**PP_0488 – Oxidoreductase, short chain dehydrogenase/reductase family, Pseudomonas putida [Q88QK2]**

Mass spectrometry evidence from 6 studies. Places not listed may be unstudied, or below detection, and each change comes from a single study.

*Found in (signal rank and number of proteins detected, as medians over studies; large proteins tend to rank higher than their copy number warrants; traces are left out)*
- cultured cells — #1700 of 3200 (2 studies, 1100 to 2300)

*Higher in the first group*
- p-coumarate added to D-alanine and L-malate vs D-alanine and L-malate alone — engineered Pseudomonas putida KT2440 strain grown in M9 minimal medium — 16× (n=3)

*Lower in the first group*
- fleQ deletion vs parent strain — engineered Pseudomonas putida KT2440 strain 2162 cells — 2.2× (n=4)
- glucose with acetate vs glucose alone — Pseudomonas putida KT2440 wild-type strain cultures — 6.2× (n=3)
- 48 h vs 8 h in tubes — Pseudomonas putida KT2440 engineered strain 2595 — quantified only in tube 8 h (n=3)